**MSMEG_3944 Two component transcriptional regulatory protein devr, Mycolicibacterium smegmatis**

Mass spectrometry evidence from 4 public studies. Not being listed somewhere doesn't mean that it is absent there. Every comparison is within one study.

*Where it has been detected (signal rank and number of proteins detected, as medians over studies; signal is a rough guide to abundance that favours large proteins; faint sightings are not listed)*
- cultured cells	#1400 of 2200 (4 studies, 340 to 1800)

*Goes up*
- Mycolicibacterium smegmatis mc2155 altRP deletion mutant complemented with altRP in trans cultures vs Mycolicibacterium smegmatis mc2155 altRP operon deletion mutant cultures | altRP complement vs ΔaltRP mutant, both zinc-limited | quantified only in Complement zinc-limited (n=3)

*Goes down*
- Mycolicibacterium smegmatis mc2155 altRP operon deletion mutant cultures vs Mycolicibacterium smegmatis mc2155 wild-type cultures | ΔaltRP mutant vs wild type, both zinc-limited | quantified only in WT zinc-limited (n=3)